Caenorhabditis elegans CELE_T24E12.5, Regulator of Cold-induced Diapause [Q965K6]

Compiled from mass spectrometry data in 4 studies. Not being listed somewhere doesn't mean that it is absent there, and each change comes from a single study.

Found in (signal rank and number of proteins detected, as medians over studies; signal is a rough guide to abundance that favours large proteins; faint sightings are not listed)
  young adult [rank 1300 of 4900 (1 study)]

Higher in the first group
  whole L1 larvae of Caenorhabditis elegans (wild type N2); UV-B (60 mJ/cm2, 6 h) vs mock treatment: 45-fold (n=5)
  whole L1 larvae of Caenorhabditis elegans lin-52(n771) mutants; UV-B (60 mJ/cm2, 6 h) vs mock treatment: 29-fold (n=5)
  whole adult Caenorhabditis elegans worms fed E. coli HT115; adult day 12 vs adult day 2, both control RNAi: 5.8-fold (n=5)

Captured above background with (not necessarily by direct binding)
  streptavidin pull-downs of biotinylated proteins from whole L4/young adult Caenorhabditis elegans MP3 strain; SUTU-7::TurboID pull-down vs SEC-61.B TurboID control: quantified only in SUTU-7 bait (n=3)
  streptavidin pull-downs of biotinylated proteins from whole L4/young adult Caenorhabditis elegans MP3 strain; SUTU-7::TurboID pull-down in maco-1 mutant vs SEC-61.B TurboID control: quantified only in SUTU-7 in maco-1 mutant (n=3)